# Gallus gallus AK4 (Adenylate kinase 4, mitochondrial) [F1NMJ2]

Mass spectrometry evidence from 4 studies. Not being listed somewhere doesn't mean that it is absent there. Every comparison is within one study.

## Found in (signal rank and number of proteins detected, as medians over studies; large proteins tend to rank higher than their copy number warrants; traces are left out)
• liver | #720 of 5300 (1 study)
• DT40 cells | #2100 of 6100 (1 study)
• embryonic fibroblasts | #1600 of 2300 (1 study)
• chondrogenic micromass culture | #2600 of 5900 (1 study)

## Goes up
• day 15 vs day 1 of chondrogenic culture [chondrogenic micromass cultures from chicken embryonic limb bud chondroprogenitor cells]: 1.8-fold (n=3)